**ZMO0491 Peptidase M24 in Zymomonas mobilis**

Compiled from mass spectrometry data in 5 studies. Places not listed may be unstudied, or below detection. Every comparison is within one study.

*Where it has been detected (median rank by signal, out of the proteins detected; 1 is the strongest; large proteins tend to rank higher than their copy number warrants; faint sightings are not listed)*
  cultured cells	rank 350 of 1500 (5 studies, 220 to 530)

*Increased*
  cellobiose-adapted growth vs glucose growth [cell pellets of Zymomonas mobilis ZM4 expressing Caulobacter crescentus glycosyl hydrolase GH3]: 3.5x (n=3)
  sucrose-adapted growth vs glucose growth [cell pellets of Zymomonas mobilis ZM4 expressing Caulobacter crescentus glycosyl hydrolase GH3]: 1.6x (n=3)
  cellobiose-adapted growth vs glucose growth [extracellular fraction (culture supernatant) of Zymomonas mobilis ZM4 expressing Caulobacter crescentus glycosyl hydrolase GH3]: 1.7x (n=3)
  minimal vs rich medium, anaerobic, stationary phase [Zymomonas mobilis ZM4 cells grown in minimal medium with glucose vs Zymomonas mobilis ZM4 cells grown in rich medium with glucose]: 1.7x (n=3)
  6 h vs first sample during ammonium-limited shift to N2 fixation [anaerobic minimal-medium cultures of Zymomonas mobilis ZM4 grown on glucose]: 1.5x (n=3)

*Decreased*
  100% hydrolysate vs minimal medium [Zymomonas mobilis ZM4 cultures grown anaerobically]: 1.6x (n=3)